== At3g20230 – Ribosomal L18p/L5e family protein, Arabidopsis thaliana ==

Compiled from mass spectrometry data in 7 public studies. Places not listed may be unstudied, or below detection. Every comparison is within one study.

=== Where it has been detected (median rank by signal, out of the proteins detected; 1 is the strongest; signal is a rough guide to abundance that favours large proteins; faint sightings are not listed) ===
- whole plant: no. 2900 of 7700 (2 studies, 2900 to 3000)
- seedling: no. 3700 of 6200 (4 studies, 3100 to 4600)

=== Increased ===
- seeds of Arabidopsis thaliana accession Col-0 | imbibed (48 h) vs after-ripened seeds, monosomal fraction | quantified only in Col IM mono (n=3)

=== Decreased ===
- Arabidopsis thaliana Col-0 plants | carbon starvation vs control with carbon | 2.7x (n=4)
- Arabidopsis thaliana Col-0 plants | nitrogen starvation vs control with nitrogen | 16x (n=4)
- Arabidopsis thaliana plants | carbon starvation vs control with carbon, in atg5 knockout | 3.6x (n=4)
- Arabidopsis thaliana plants | nitrogen starvation vs control with nitrogen, in atg5 knockout | 7.9x (n=4); this study has 4 more such comparisons